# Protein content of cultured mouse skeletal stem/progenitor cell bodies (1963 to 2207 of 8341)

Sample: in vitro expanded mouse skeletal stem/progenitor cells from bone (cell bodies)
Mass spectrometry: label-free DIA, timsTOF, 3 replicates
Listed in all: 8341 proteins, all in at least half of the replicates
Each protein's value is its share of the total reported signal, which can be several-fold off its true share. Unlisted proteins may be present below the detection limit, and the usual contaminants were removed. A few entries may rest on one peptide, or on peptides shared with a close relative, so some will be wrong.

| Gene | Protein id | Protein | Abundance (ppm) |
| --- | --- | --- | --- |
| Lyplal1 | Q3UFF7 | Lysophospholipase-like protein 1 | 72 |
| Pgam2 | O70250 | Phosphoglycerate mutase 2 | 72 |
| Rbm26 | Q6NZN0 | RNA-binding protein 26 | 72 |
| Hip1 | Q8VD75 | Huntingtin-interacting protein 1 | 72 |
| Os9 | Q8K2C7 | Protein OS-9 | 72 |
| Bicd2 | Q921C5 | Protein bicaudal D homolog 2 | 72 |
| Ndufs4 | Q9CXZ1 | NADH dehydrogenase [ubiquinone] iron-sulfur protein 4, mitochondrial | 72 |
| Arpp19 | P56212 | cAMP-regulated phosphoprotein 19 | 72 |
| Armc10 | Q9D0L7 | Armadillo repeat-containing protein 10 | 72 |
| Eps15 | P42567 | Epidermal growth factor receptor substrate 15 | 72 |
| Pld3 | O35405 | 5'-3' exonuclease PLD3 | 72 |
| Tgfb1 | P04202 | Transforming growth factor beta-1 proprotein | 72 |
| Slc30a6 | Q8BJM5 | Zinc transporter 6 | 72 |
| Gtpbp4 | Q99ME9 | GTP-binding protein 4 | 72 |
| Inppl1 | Q6P549 | Phosphatidylinositol 3,4,5-trisphosphate 5-phosphatase 2 | 72 |
| Man2b2 | O54782 | Epididymis-specific alpha-mannosidase | 72 |
| Ogt | Q8CGY8 | UDP-N-acetylglucosamine--peptide N-acetylglucosaminyltransferase 110 kDa subunit | 71 |
| Copg2 | Q9QXK3 | Coatomer subunit gamma-2 | 71 |
| Tmem123 | Q91Z22 | Porimin | 71 |
| Arrb1 | Q8BWG8 | Beta-arrestin-1 | 71 |
| Mycbp | Q9EQS3 | c-Myc-binding protein | 71 |
| Psmb2 | Q9R1P3 | Proteasome subunit beta type-2 | 71 |
| Isyna1 | Q9JHU9 | Inositol-3-phosphate synthase 1 | 71 |
| Lactb2 | Q99KR3 | Endoribonuclease LACTB2 | 71 |
| Acap2 | Q6ZQK5 | Arf-GAP with coiled-coil, ANK repeat and PH domain-containing protein 2 | 71 |
| Arglu1 | Q3UL36 | Arginine and glutamate-rich protein 1 | 71 |
| Fkbp8 | O35465 | Peptidyl-prolyl cis-trans isomerase FKBP8 | 71 |
| Rab34 | Q64008 | Ras-related protein Rab-34 | 71 |
| Fads3 | Q9JJE7 | Fatty acid desaturase 3 | 71 |
| Crkl | P47941 | Crk-like protein | 71 |
| Nradd | Q8CJ26 | Death domain-containing membrane protein NRADD | 70 |
| Fcgr2 | P08101 | Low affinity immunoglobulin gamma Fc region receptor II | 70 |
| Ergic1 | Q9DC16 | Endoplasmic reticulum-Golgi intermediate compartment protein 1 | 70 |
| Tes | P47226 | Testin | 70 |
| Abca1 | P41233 | Phospholipid-transporting ATPase ABCA1 | 70 |
| Emc3 | Q99KI3 | ER membrane protein complex subunit 3 | 70 |
| Aldh3a2 | P47740 | Aldehyde dehydrogenase family 3 member A2 | 70 |
| Stab1 | Q8R4Y4 | Stabilin-1 | 70 |
| Chordc1 | Q9D1P4 | Cysteine and histidine-rich domain-containing protein 1 | 70 |
| Abcf2 | Q99LE6 | ATP-binding cassette sub-family F member 2 | 70 |
| Arhgef7 | Q9ES28 | Rho guanine nucleotide exchange factor 7 | 70 |
| Rbms3 | Q8BWL5 | RNA-binding motif, single-stranded-interacting protein 3 | 70 |
| Poglut1 | Q8BYB9 | Protein O-glucosyltransferase 1 | 70 |
| Parp3 | Q3ULW8 | Protein mono-ADP-ribosyltransferase PARP3 | 70 |
| Nasp | Q99MD9 | Nuclear autoantigenic sperm protein | 70 |
| Htra2 | Q9JIY5 | Serine protease HTRA2, mitochondrial | 70 |
| Slc1a5 | P51912 | Neutral amino acid transporter B(0) | 70 |
| Mrps27 | Q8BK72 | Small ribosomal subunit protein mS27 | 70 |
| Aco1 | P28271 | Cytoplasmic aconitate hydratase | 70 |
| Ermp1 | Q3UVK0 | Endoplasmic reticulum metallopeptidase 1 | 70 |
| Slc25a13 | Q9QXX4 | Electrogenic aspartate/glutamate antiporter SLC25A13, mitochondrial | 70 |
| Top1 | Q04750 | DNA topoisomerase 1 | 69 |
| Itga2b | Q9QUM0 | Integrin alpha-IIb | 69 |
| Nckap1 | P28660 | Nck-associated protein 1 | 69 |
| Usp47 | Q8BY87 | Ubiquitin carboxyl-terminal hydrolase 47 | 69 |
| Itgb5 | O70309 | Integrin beta-5 | 69 |
| Ppm1a | P49443 | Protein phosphatase 1A | 69 |
| Cyba | Q61462 | Cytochrome b-245 light chain | 69 |
| Hsdl1 | Q8BTX9 | Inactive hydroxysteroid dehydrogenase-like protein 1 | 69 |
| Nub1 | P54729 | NEDD8 ultimate buster 1 | 69 |
| Trappc2l | Q9JME7 | Trafficking protein particle complex subunit 2-like protein | 69 |
| Tomm34 | Q9CYG7 | Mitochondrial import receptor subunit TOM34 | 69 |
| Synj2bp | Q9D6K5 | Synaptojanin-2-binding protein | 69 |
| Nono | Q99K48 | Non-POU domain-containing octamer-binding protein | 69 |
| Septin5 | Q9Z2Q6 | Septin-5 | 69 |
| Gpx1 | P11352 | Glutathione peroxidase 1 | 69 |
| Pigs | Q6PD26 | GPI-anchor transamidase component PIGS | 69 |
| Rbbp9 | O88851 | Serine hydrolase RBBP9 | 69 |
| Yme1l1 | O88967 | ATP-dependent zinc metalloprotease YME1L1 | 69 |
| Fkbp15 | Q6P9Q6 | FK506-binding protein 15 | 69 |
| Setdb1 | O88974 | Histone-lysine N-methyltransferase SETDB1 | 68 |
| Ddt | O35215 | D-dopachrome decarboxylase | 68 |
| Apex1 | P28352 | DNA repair nuclease/redox regulator APEX1 | 68 |
| Lmf1 | Q3U3R4 | Lipase maturation factor 1 | 68 |
| Erlin1 | Q91X78 | Erlin-1 | 68 |
| Ncbp2 | Q9CQ49 | Nuclear cap-binding protein subunit 2 | 68 |
| Babam1 | Q3UI43 | BRISC and BRCA1-A complex member 1 | 68 |
| Eogt | Q8BYW9 | EGF domain-specific O-linked N-acetylglucosamine transferase | 68 |
| Mbnl2 | Q8C181 | Muscleblind-like protein 2 | 68 |
| Exoc7 | O35250 | Exocyst complex component 7 | 68 |
| Fcgr3 | P08508 | Low affinity immunoglobulin gamma Fc region receptor III | 68 |
| Carm1 | Q9WVG6 | Histone-arginine methyltransferase CARM1 | 68 |
| Uqcrfs1 | Q9CR68 | Cytochrome b-c1 complex subunit Rieske, mitochondrial | 68 |
| Pcca | Q91ZA3 | Propionyl-CoA carboxylase alpha chain, mitochondrial | 68 |
| Ripk1 | Q60855 | Receptor-interacting serine/threonine-protein kinase 1 | 68 |
| Lss | Q8BLN5 | Lanosterol synthase | 68 |
| Wipi2 | Q80W47 | WD repeat domain phosphoinositide-interacting protein 2 | 68 |
| Nmi | O35309 | N-myc-interactor | 68 |
| Hbs1l | Q69ZS7 | HBS1-like protein | 67 |
| Nsun2 | Q1HFZ0 | RNA cytosine C(5)-methyltransferase NSUN2 | 67 |
| Eny2 | Q9JIX0 | Transcription and mRNA export factor ENY2 | 67 |
| Tollip | Q9QZ06 | Toll-interacting protein | 67 |
| Mmp9 | P41245 | Matrix metalloproteinase-9 | 67 |
| Eci2 | Q9WUR2 | Enoyl-CoA delta isomerase 2 | 67 |
| Diaph1 | O08808 | Protein diaphanous homolog 1 | 67 |
| Oasl1 | Q8VI94 | 2'-5'-oligoadenylate synthase-like protein 1 | 67 |
| Ptpn12 | P35831 | Tyrosine-protein phosphatase non-receptor type 12 | 67 |
| Srsf3 | P84104 | Serine/arginine-rich splicing factor 3 | 67 |
| Spast | Q9QYY8 | Spastin | 67 |
| Tpr | F6ZDS4 | Nucleoprotein TPR | 67 |
| Ghdc | Q99J23 | GH3 domain-containing protein | 67 |
| Prrc2c | Q3TLH4 | Protein PRRC2C | 67 |
| Sumo2 | P61957 | Small ubiquitin-related modifier 2 | 67 |
| Cntn1 | P12960 | Contactin-1 | 66 |
| Lamtor2 | Q9JHS3 | Ragulator complex protein LAMTOR2 | 66 |
| Rab9a | Q9R0M6 | Ras-related protein Rab-9A | 66 |
| Tnik | P83510 | Traf2 and NCK-interacting protein kinase | 66 |
| Mpp1 | P70290 | 55 kDa erythrocyte membrane protein | 66 |
| Mrc1 | Q61830 | Macrophage mannose receptor 1 | 66 |
| Prp4k | Q61136 | Serine/threonine-protein kinase PRP4 homolog | 66 |
| Dock8 | Q8C147 | Dedicator of cytokinesis protein 8 | 66 |
| Macroh2a2 | Q8CCK0 | Core histone macro-H2A.2 | 66 |
| Ampd3 | O08739 | AMP deaminase 3 | 66 |
| Gys1 | Q9Z1E4 | Glycogen [starch] synthase, muscle | 66 |
| Gde1 | Q9JL56 | Glycerophosphodiester phosphodiesterase 1 | 66 |
| Ndufs5 | Q99LY9 | NADH dehydrogenase [ubiquinone] iron-sulfur protein 5 | 66 |
| Sh3glb1 | Q9JK48 | Endophilin-B1 | 66 |
| Farp1 | F8VPU2 | FERM, ARHGEF and pleckstrin domain-containing protein 1 | 66 |
| Xpo5 | Q924C1 | Exportin-5 | 66 |
| Gfm1 | Q8K0D5 | Elongation factor G, mitochondrial | 66 |
| Pbdc1 | Q9D0B6 | Protein PBDC1 | 66 |
| Dpagt1 | P42867 | UDP-N-acetylglucosamine--dolichyl-phosphate N-acetylglucosaminephosphotransferase | 66 |
| Tlr7 | P58681 | Toll-like receptor 7 | 66 |
| Dcxr | Q91X52 | L-xylulose reductase | 66 |
| Cluh | Q5SW19 | Clustered mitochondria protein homolog | 66 |
| Snx4 | Q91YJ2 | Sorting nexin-4 | 66 |
| Pfkfb2 | P70265 | 6-phosphofructo-2-kinase/fructose-2,6-bisphosphatase 2 | 66 |
| Farsa | Q8C0C7 | Phenylalanine--tRNA ligase alpha subunit | 66 |
| Igbp1 | Q61249 | Immunoglobulin-binding protein 1 | 66 |
| Clpp | O88696 | ATP-dependent Clp protease proteolytic subunit, mitochondrial | 66 |
| Gnl3 | Q8CI11 | Guanine nucleotide-binding protein-like 3 | 66 |
| Aldh3a1 | P47739 | Aldehyde dehydrogenase, dimeric NADP-preferring | 66 |
| Dis3 | Q9CSH3 | Exosome complex exonuclease RRP44 | 66 |
| Dnajb1 | Q9QYJ3 | DnaJ homolog subfamily B member 1 | 66 |
| Vps35l | Q8BWQ6 | VPS35 endosomal protein-sorting factor-like | 66 |
| Pdap1 | Q3UHX2 | 28 kDa heat- and acid-stable phosphoprotein | 65 |
| Derl1 | Q99J56 | Derlin-1 | 65 |
| Nipsnap3b | Q9CQE1 | Protein NipSnap homolog 3B | 65 |
| Golm1 | Q91XA2 | Golgi membrane protein 1 | 65 |
| Cemip2 | Q5FWI3 | Cell surface hyaluronidase | 65 |
| Ptprb | B2RU80 | Receptor-type tyrosine-protein phosphatase beta | 65 |
| Ptpra | P18052 | Receptor-type tyrosine-protein phosphatase alpha | 65 |
| Ube2d1 | P61080 | Ubiquitin-conjugating enzyme E2 D1 | 65 |
| Cops7a | Q9CZ04 | COP9 signalosome complex subunit 7a | 65 |
| Acox3 | Q9EPL9 | Peroxisomal acyl-coenzyme A oxidase 3 | 65 |
| Tmem165 | P52875 | Putative divalent cation/proton antiporter TMEM165 | 65 |
| Mlkl | Q9D2Y4 | Mixed lineage kinase domain-like protein | 65 |
| Ythdf3 | Q8BYK6 | YTH domain-containing family protein 3 | 65 |
| Ppip5k2 | Q6ZQB6 | Inositol hexakisphosphate and diphosphoinositol-pentakisphosphate kinase 2 | 65 |
| Rbmxl1 | Q91VM5 | RNA binding motif protein, X-linked-like-1 | 65 |
| Crlf3 | Q9Z2L7 | Cytokine receptor-like factor 3 | 65 |
| Specc1 | Q5SXY1 | Cytospin-B | 65 |
| Iscu | Q9D7P6 | Iron-sulfur cluster assembly enzyme ISCU | 65 |
| Faf2 | Q3TDN2 | FAS-associated factor 2 | 65 |
| Hycc1 | Q6P9N1 | Hyccin | 65 |
| Adam9 | Q61072 | Disintegrin and metalloproteinase domain-containing protein 9 | 65 |
| Psmd10 | Q9Z2X2 | 26S proteasome non-ATPase regulatory subunit 10 | 65 |
| Kpna2 | P52293 | Importin subunit alpha-1 | 65 |
| Nln | Q91YP2 | Neurolysin, mitochondrial | 64 |
| Ldah | Q8BVA5 | Lipid droplet-associated hydrolase | 64 |
| Tax1bp1 | Q3UKC1 | Tax1-binding protein 1 homolog | 64 |
| Mia3 | Q8BI84 | Transport and Golgi organization protein 1 homolog | 64 |
| Nup210 | Q9QY81 | Nuclear pore membrane glycoprotein 210 | 64 |
| Col5a1 | O88207 | Collagen alpha-1(V) chain | 64 |
| Pelp1 | Q9DBD5 | Proline-, glutamic acid- and leucine-rich protein 1 | 64 |
| Lsm7 | Q9CQQ8 | U6 snRNA-associated Sm-like protein LSm7 | 64 |
| Gla | P51569 | Alpha-galactosidase A | 64 |
| Ptgr2 | Q8VDQ1 | Prostaglandin reductase 2 | 64 |
| Bag2 | Q91YN9 | BAG family molecular chaperone regulator 2 | 64 |
| Arl1 | P61211 | ADP-ribosylation factor-like protein 1 | 64 |
| Cyfip2 | Q5SQX6 | Cytoplasmic FMR1-interacting protein 2 | 64 |
| Ppp1r3f | Q9JIG4 | Protein phosphatase 1 regulatory subunit 3F | 64 |
| Vps51 | Q3UVL4 | Vacuolar protein sorting-associated protein 51 homolog | 64 |
| Clybl | Q8R4N0 | Citramalyl-CoA lyase, mitochondrial | 64 |
| Ptgr3 | Q8BGC4 | Prostaglandin reductase-3 | 64 |
| Nop2 | Q922K7 | 28S rRNA (cytosine-C(5))-methyltransferase | 64 |
| Tmtc3 | Q8BRH0 | Protein O-mannosyl-transferase TMTC3 | 64 |
| Arl2 | Q9D0J4 | ADP-ribosylation factor-like protein 2 | 64 |
| Mcfd2 | Q8K5B2 | Multiple coagulation factor deficiency protein 2 homolog | 64 |
| Ppp6c | Q9CQR6 | Serine/threonine-protein phosphatase 6 catalytic subunit | 64 |
| Tmem263 | Q9DAM7 | Transmembrane protein 263 | 64 |
| Scamp3 | O35609 | Secretory carrier-associated membrane protein 3 | 64 |
| Bud31 | Q6PGH1 | Protein BUD31 homolog | 64 |
| Emc8 | O70378 | ER membrane protein complex subunit 8 | 63 |
| Clptm1l | Q8BXA5 | Lipid scramblase CLPTM1L | 63 |
| Ddx42 | Q810A7 | ATP-dependent RNA helicase DDX42 | 63 |
| Pdgfrb | P05622 | Platelet-derived growth factor receptor beta | 63 |
| Med11 | Q9D8C6 | Mediator of RNA polymerase II transcription subunit 11 | 63 |
| Rnft1 | Q9DCN7 | E3 ubiquitin-protein ligase RNFT1 | 63 |
| Rai14 | Q9EP71 | Ankycorbin | 63 |
| Bysl | O54825 | Bystin | 63 |
| Hccs | P53702 | Holocytochrome c-type synthase | 63 |
| Sacs | Q9JLC8 | Sacsin | 63 |
| Sgcd | P82347 | Delta-sarcoglycan | 63 |
| Man1b1 | A2AJ15 | Endoplasmic reticulum mannosyl-oligosaccharide 1,2-alpha-mannosidase | 63 |
| Rela | Q04207 | Transcription factor p65 | 63 |
| Exoc3 | Q6KAR6 | Exocyst complex component 3 | 63 |
| Dnase2 | P56542 | Deoxyribonuclease-2-alpha | 63 |
| Rasa3 | Q60790 | Ras GTPase-activating protein 3 | 63 |
| Gcfc2 | Q8BKT3 | Intron Large complex component GCFC2 | 63 |
| Grk2 | Q99MK8 | Beta-adrenergic receptor kinase 1 | 63 |
| Osbp | Q3B7Z2 | Oxysterol-binding protein 1 | 62 |
| Chd4 | Q6PDQ2 | Chromodomain-helicase-DNA-binding protein 4 | 62 |
| Trim28 | Q62318 | Transcription intermediary factor 1-beta | 62 |
| Tmem214 | Q8BM55 | Transmembrane protein 214 | 62 |
| Apbb1ip | Q8R5A3 | Amyloid beta A4 precursor protein-binding family B member 1-interacting protein | 62 |
| Ech1 | O35459 | Delta(3,5)-Delta(2,4)-dienoyl-CoA isomerase, mitochondrial | 62 |
| Alas1 | Q8VC19 | 5-aminolevulinate synthase, non-specific, mitochondrial | 62 |
| Cabp7 | Q91ZM8 | Calcium-binding protein 7 | 62 |
| Pkn1 | P70268 | Serine/threonine-protein kinase N1 | 62 |
| Usp15 | Q8R5H1 | Ubiquitin carboxyl-terminal hydrolase 15 | 62 |
| Bcap29 | Q61334 | B-cell receptor-associated protein 29 | 62 |
| Klc2 | O88448 | Kinesin light chain 2 | 62 |
| Smarce1 | O54941 | SWI/SNF-related matrix-associated actin-dependent regulator of chromatin subfamily E member 1 | 61 |
| Aldh16a1 | Q571I9 | Aldehyde dehydrogenase family 16 member A1 | 61 |
| Slc25a22 | Q9D6M3 | Mitochondrial glutamate carrier 1 | 61 |
| Mrfap1 | Q9CQL7 | MORF4 family-associated protein 1 | 61 |
| Mecr | Q9DCS3 | Enoyl-[acyl-carrier-protein] reductase, mitochondrial | 61 |
| C1qc | Q02105 | Complement C1q subcomponent subunit C | 61 |
| Renbp | P82343 | N-acylglucosamine 2-epimerase | 61 |
| Ints6 | Q6PCM2 | Integrator complex subunit 6 | 61 |
| Cask | O70589 | Peripheral plasma membrane protein CASK | 61 |
| Timm44 | O35857 | Mitochondrial import inner membrane translocase subunit TIM44 | 61 |
| Ndufb3 | Q9CQZ6 | NADH dehydrogenase [ubiquinone] 1 beta subcomplex subunit 3 | 61 |
| Isoc1 | Q91V64 | Isochorismatase domain-containing protein 1 | 61 |
| Tbxas1 | P36423 | Thromboxane-A synthase | 61 |
| Znf207 | Q9JMD0 | BUB3-interacting and GLEBS motif-containing protein ZNF207 | 61 |
| Agk | Q9ESW4 | Acylglycerol kinase, mitochondrial | 61 |
| S100a8 | P27005 | Protein S100-A8 | 61 |
| Rhot1 | Q8BG51 | Mitochondrial Rho GTPase 1 | 61 |
| Bdh1 | Q80XN0 | D-beta-hydroxybutyrate dehydrogenase, mitochondrial | 61 |
| Mtm1 | Q9Z2C5 | Myotubularin | 61 |
| Slc30a1 | Q60738 | Proton-coupled zinc antiporter SLC30A1 | 61 |
| Ssu72 | Q9CY97 | RNA polymerase II subunit A C-terminal domain phosphatase SSU72 | 61 |
| Lrch1 | P62046 | Leucine-rich repeat and calponin homology domain-containing protein 1 | 61 |
| Acsf2 | Q8VCW8 | Medium-chain acyl-CoA ligase ACSF2, mitochondrial | 60 |
| Slc12a7 | Q9WVL3 | Solute carrier family 12 member 7 | 60 |
| Abi3 | Q8BYZ1 | ABI gene family member 3 | 60 |
| Mon2 | Q80TL7 | Protein MON2 homolog | 60 |
| Manbal | Q9D8X0 | Protein MANBAL | 60 |
| Comtd1 | Q8BIG7 | Catechol O-methyltransferase domain-containing protein 1 | 60 |
| Adpgk | Q8VDL4 | ADP-dependent glucokinase | 60 |
| Gltp | Q9JL62 | Glycolipid transfer protein | 60 |
| Cops6 | O88545 | COP9 signalosome complex subunit 6 | 60 |
| Elp1 | Q7TT37 | Elongator complex protein 1 | 60 |